BSDC1 BSD domain-containing protein 1, Homo sapiens [Q9NW68] (entries 1 to 188 of 376)

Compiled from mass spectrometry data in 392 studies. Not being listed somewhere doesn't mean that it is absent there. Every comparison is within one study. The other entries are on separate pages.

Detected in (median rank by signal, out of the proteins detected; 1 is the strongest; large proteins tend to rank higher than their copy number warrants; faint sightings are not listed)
• COR-L24 cells | #1300 of 8500 (1 study)
• bone marrow reticulocytes | #740 of 1700 (1 study)
• reticulocytes | #630 of 1200 (1 study)
• testis | #1500 of 5700 (1 study)
• fibroblasts (Homo sapiens with Murine respirovirus) | #1700 of 7300 (1 study)
• foreskin fibroblasts | #1800 of 7200 (1 study)
• SaOS-2 cells | #1700 of 7000 (1 study)
• Ewing sarcoma cells | #1800 of 7300 (1 study)
• H460 cells | #1800 of 6500 (1 study)
• JJN-3 cells | #2500 of 8400 (1 study)
• synovial fibroblasts | #1300 of 2200 (1 study)
• Kasumi-1 cells | #1600 of 3000 (1 study)
• motor cortex | #1600 of 3000 (1 study)
• frontal cortex | #1900 of 4100 (1 study)
• colon goblet cells | #2500 of 6800 (1 study)
• breast tumor | #2100 of 4900 (1 study)
• NCI-H929 cells | #2800 of 8500 (1 study)
• OCI-Ly1 cells | #2700 of 7900 (1 study)
• Huh7 cells (Homo sapiens with SARS coronavirus) | #2500 of 6500 (1 study)
• T-ALL cells | #2700 of 7500 (1 study)
• Merkel cell carcinoma xenograft tumor (Homo sapiens with Mus musculus) | #3200 of 11000 (1 study)
• BJ fibroblasts | #1600 of 2500 (1 study)
• pelvis bone marrow | #2400 of 5500 (1 study)
• embryoid bodies | #2700 of 7200 (1 study)
• HFFF-TERT fibroblasts (Homo sapiens with human cytomegalovirus) | #2800 of 7300 (1 study)
• bronchial epithelial cells (Homo sapiens with Severe acute respiratory syndrome-related coronavirus) | #2400 of 5400 (1 study)
• NCI-H660 cells | #3200 of 9500 (1 study)
• bronchial epithelial cells (Homo sapiens with Severe acute respiratory syndrome coronavirus 2) | #2400 of 5400 (1 study)
• bronchial epithelial cells | #2500 of 5500 (1 study)
• iPSC-derived neuronal cells | #3000 of 7600 (1 study)
• BT-549 cells | #2900 of 7200 (2 studies, 2600 to 3200)
• head and neck squamous cell carcinoma tumor | #3300 of 9200 (1 study)
• temporal cortex | #2400 of 4800 (2 studies, 1200 to 3500)
• RKO cells | #2700 of 6500 (4 studies, 1700 to 4800)
• fibroblasts | #2900 of 7000 (2 studies, 1700 to 4100)
• luminal progenitor cells | #2600 of 5800 (1 study)
• Flp-In 293 cells | #3000 of 7700 (1 study)
• granulosa cells | #2500 of 5200 (2 studies, 1700 to 3300)
• TT cells | #3100 of 8100 (1 study)
• T-REx-293 cells | #3300 of 8900 (1 study)
• iPSC-derived neural cells | #3200 of 8300 (1 study)
• naive pluripotent stem cells | #2300 of 4300 (1 study)
• platelets | #2100 of 3600 (2 studies, 1800 to 2400)
• myoblasts (Homo sapiens with Zika virus) | #2000 of 3300 (1 study)
• intestinal organoid monolayers (Homo sapiens with microbial community) | #2800 of 6300 (1 study)
• JSQ-3 cells | #2000 of 3300 (1 study)
• LM2 cells | #3100 of 7400 (1 study)
• 1321N1 cells | #3800 of 11000 (1 study)
• Huh7 cells (Homo sapiens with MERS coronavirus) | #3000 of 6900 (1 study)
• U937 cells | #2400 of 4400 (3 studies, 1400 to 4400)
• melanoma cells | #3200 of 7400 (1 study)
• stem cell-derived cerebral organoids | #2800 of 5600 (1 study)
• UT-7 cells | #2800 of 5900 (1 study)
• A375 cells | #3000 of 6500 (4 studies, 2600 to 4700)
• transplanted colon organoids | #3100 of 6700 (1 study)
• SCC61 cells | #2200 of 3300 (1 study)
• hepatocytes | #2800 of 5200 (2 studies, 2700 to 2800)
• iPSC-derived cardiomyocytes | #3100 of 6400 (4 studies, 1200 to 5300)
• myoblasts | #2200 of 3400 (1 study)
• NCI-H1975 cells | #3400 of 7900 (1 study)
• pancreatic islets | #2800 of 5200 (2 studies, 1300 to 4300)
• bone marrow plasma cells | #2600 of 4400 (2 studies, 1500 to 3600)
• EBC-1 cells | #2700 of 5000 (2 studies, 2000 to 3500)
• HMC3 cells | #3500 of 8100 (2 studies, 2900 to 4100)
• skeletal muscle fibers | #2200 of 3200 (1 study)
• MEG-01 cells | #3300 of 7300 (2 studies, 2200 to 4400)
• RPMI-8226 cells | #3100 of 6200 (2 studies, 3000 to 3100)
• Panc-1 cells | #3300 of 6800 (4 studies, 3000 to 4300)
• HEK293T cells (Homo sapiens with Severe acute respiratory syndrome coronavirus 2) | #2900 of 5200 (1 study)
• aortic smooth muscle cells | #2900 of 5300 (1 study)
• colon organoids | #3400 of 7500 (1 study)
• BeWo b30 cells | #2300 of 3400 (1 study)
• mesangial cells | #3300 of 6800 (1 study)
• glioma stem cells | #3700 of 8500 (2 studies, 3500 to 4000)
• K562 cells | #3400 of 6900 (16 studies, middle half 2900 to 3400)
• MM.1S cells | #3000 of 5400 (5 studies, 2800 to 4300)
• hTERT RPE-1 cells | #3600 of 7800 (2 studies, 3200 to 4000)
• 22Rv1 cells | #3200 of 6300 (4 studies, 1800 to 4200)
• BLM cells | #3600 of 7700 (1 study)
• embryonic stem cells | #3700 of 8100 (4 studies, 3600 to 5400)
• MRC-5 cells (Homo sapiens with Simian adenovirus Y25 with Severe acute respiratory syndrome coronavirus 2) | #3200 of 5900 (1 study)
• prefrontal cortex | #3800 of 8500 (1 study)
• pluripotent stem cell-derived neurons | #2700 of 4100 (1 study)
• SK-MEL-147 cells | #3800 of 8000 (1 study)
• pelvis | #3200 of 5400 (1 study)
• SK-MEL-28 cells | #4500 of 11000 (1 study)
• skin organoid epidermis | #3600 of 7100 (1 study)
• cancer-associated fibroblasts | #3400 of 6400 (1 study)
• iPSC-derived midbrain dopaminergic neurons | #3600 of 6800 (2 studies, 3000 to 4200)
• iPSC-derived astrocytes | #3100 of 5200 (1 study)
• HFFF-TERT fibroblasts (Homo sapiens with Human betaherpesvirus 5) | #3600 of 7000 (2 studies, 3000 to 4300)
• subcutaneous adipose tissue | #3000 of 4800 (2 studies, 2200 to 3800)
• dermal fibroblasts | #3200 of 5400 (4 studies, 2700 to 4500)
• choroid plexus organoids | #3500 of 6300 (1 study)
• GP2d cells | #3600 of 6700 (1 study)
• organotypic epidermis | #3600 of 6700 (1 study)
• GAMG cells | #3600 of 7000 (2 studies, 3200 to 4100)
• MRC-5 cells | #3400 of 5900 (1 study)
• Huh7 cells | #3900 of 7800 (6 studies, 2800 to 4900)
• vertebra bone marrow | #3200 of 5400 (1 study)
• Huh7 cells (Homo sapiens with Severe acute respiratory syndrome coronavirus 2) | #2900 of 4200 (1 study)
• PC-3 cells | #3800 of 7200 (6 studies, 2400 to 4500)
• MCF7 and T47D cells | #3800 of 7400 (1 study)
• hESC-derived organoids | #3800 of 7200 (1 study)
• induced pluripotent stem cells | #3900 of 7800 (8 studies, middle half 3500 to 5000)
• MelJuSo cells | #3600 of 6700 (1 study)
• articular chondrocytes | #3800 of 7200 (1 study)
• SK-N-BE(2) cells | #3900 of 7600 (1 study)
• HEK293T cells | #3700 of 6700 (18 studies, middle half 3000 to 4600)
• hippocampus | #3100 of 4700 (2 studies, 2500 to 3700)
• vertebra | #3400 of 5700 (1 study)
• DAOY cells | #3500 of 5900 (2 studies, 3200 to 3700)
• cerebral cortex | #3500 of 6100 (2 studies, 3200 to 3800)
• exocrine pancreas | #3500 of 5800 (2 studies, 3200 to 3700)
• AMO-1 cells | #3300 of 5300 (1 study)
• RC-K8 cells | #4000 of 7800 (1 study)
• BJ-5ta cells | #3700 of 6400 (1 study)
• IMR-90 cells | #4000 of 7500 (1 study)
• SK-MEL-239 cells | #3100 of 4700 (1 study)
• MDA-MB-468 cells | #3800 of 6700 (3 studies, 3500 to 4200)
• iPS cells | #3900 of 7100 (2 studies, 2600 to 5100)
• jejunal enterocytes | #3600 of 6200 (1 study)
• neurons | #3500 of 5800 (1 study)
• pancreatic tumor | #4200 of 8200 (2 studies, 4000 to 4400)
• SKOV3-IP1 cells | #3700 of 6300 (1 study)
• cholangiocytes | #4000 of 7500 (1 study)
• HCCLM3 cells | #3500 of 5800 (1 study)
• double-positive cells | #3500 of 5800 (1 study)
• SW480 cells | #4300 of 8500 (3 studies, 4000 to 5200)
• germinal vesicle oocytes | #3600 of 6000 (1 study)
• MDA-MB-231 cells | #3900 of 7000 (9 studies, middle half 3400 to 4300)
• NCI-H2030 cells | #4200 of 7900 (1 study)
• A-498 cells | #4000 of 7400 (1 study)
• A431 cells | #4200 of 8000 (2 studies, 4000 to 4400)
• HT-1080 cells | #4400 of 8900 (1 study)
• SU.86.86 cells | #4200 of 7900 (1 study)
• SK-MEL-2 cells | #4200 of 8000 (1 study)
• KMS-34 cells | #3200 of 4700 (1 study)
• colorectal cancer organoids | #3800 of 6400 (1 study)
• MIA PaCa-2 cells | #3900 of 7000 (3 studies, 3500 to 5300)
• SUM159PT cells | #3800 of 6400 (1 study)
• HEK293 Flp-In cells | #4300 of 8400 (1 study)
• cancer cell lines | #3800 of 6600 (1 study)
• cerebral organoids | #3900 of 6800 (2 studies, 2900 to 5000)
• lymphoma cell lines | #4500 of 9100 (1 study)
• neural progenitor cells | #4100 of 7300 (3 studies, 3700 to 4800)
• fibroblasts (Homo sapiens with Human betaherpesvirus 5) | #3900 of 6900 (1 study)
• KYSE-270 cells | #4300 of 8300 (1 study)
• K029A cells | #3900 of 6600 (1 study)
• colorectal tumor | #4800 of 10000 (1 study)
• DLD-1 cells | #4600 of 9300 (2 studies, 3800 to 5500)
• prostate cancer organoids | #4100 of 7100 (1 study)
• T47D cells | #3900 of 6400 (2 studies, 3700 to 4000)
• OVCAR-3 cells | #4500 of 8700 (2 studies, 3000 to 6000)
• SW1463 cells | #4500 of 8600 (1 study)
• LPS141 cells | #4000 of 6600 (1 study)
• BT-474 cells | #3800 of 6100 (3 studies, 3100 to 3900)
• liver sinusoidal endothelial cells | #4000 of 6800 (1 study)
• LP-1 cells | #4400 of 8100 (1 study)
• induced neurons | #4300 of 7600 (3 studies, 3800 to 5200)
• OV81.2 cells | #4100 of 7200 (1 study)
• Calu-3 cells (Homo sapiens with Severe acute respiratory syndrome coronavirus 2) | #4200 of 7500 (2 studies, 4100 to 4400)
• patient-derived tumoroids | #4000 of 6600 (1 study)
• A549-ACE2 cells | #3500 of 5100 (1 study)
• A549-ACE2 cells (Homo sapiens with Severe acute respiratory syndrome coronavirus 2) | #3500 of 5200 (1 study)
• VCaP cells | #4200 of 7100 (1 study)
• peripheral blood mononuclear cells | #4000 of 6500 (2 studies, 3600 to 4300)
• colon | #3800 of 5800 (2 studies, 3200 to 4400)
• GSC456 glioblastoma stem cells | #4100 of 7000 (1 study)
• MCF-7 cells | #4300 of 7600 (12 studies, middle half 3200 to 4900)
• Jurkat cells | #4300 of 7500 (7 studies, 3200 to 5400)
• H441 cells | #4400 of 7700 (2 studies, 4000 to 4800)
• liver | #3900 of 6200 (4 studies, 2900 to 4800)
• HUVEC-CS cells | #3900 of 5900 (1 study)
• A549 cells | #4500 of 8000 (5 studies, 3900 to 5400)
• prostate cancer cells | #4900 of 9600 (1 study)
• 1BR3-hTERT cells | #4300 of 7400 (1 study)
• intestinal epithelial cell monolayers | #3700 of 5500 (1 study)
• HAP1 cells | #4300 of 7100 (5 studies, 3600 to 5100)
• ovarian tumor | #4400 of 7700 (2 studies, 4300 to 4500)
• iPSC-derived dopaminergic neurons | #4700 of 8800 (1 study)
• cultured adipocytes | #3900 of 6000 (1 study)
• SNU-C5 cells (Homo sapiens with Escherichia coli) | #4900 of 9100 (1 study)
• cultured breast cell line | #4200 of 6900 (1 study)
• OVCAR-8 cells | #4100 of 6300 (2 studies, 3600 to 4500)
• NALM-6 cells | #4600 of 8100 (1 study)
• SNU-C5 cells | #4600 of 8000 (1 study)
• H1299 cells | #4500 of 7500 (2 studies, 3600 to 5300)